**efhd1, EF-hand domain family member D1, Xenopus tropicalis**

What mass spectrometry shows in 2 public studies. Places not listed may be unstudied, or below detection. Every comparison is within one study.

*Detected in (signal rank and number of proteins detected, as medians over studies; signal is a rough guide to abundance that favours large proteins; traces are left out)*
- toe tip: #440 of 2300 (1 study)
- back skin: #480 of 2100 (1 study)
- toe tip with claw: #700 of 2100 (1 study)
- embryo: #1100 of 1900 (1 study)

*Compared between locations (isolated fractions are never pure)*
- clawed inner toe tips vs back skin — Xenopus tropicalis — 2-fold lower (n=3)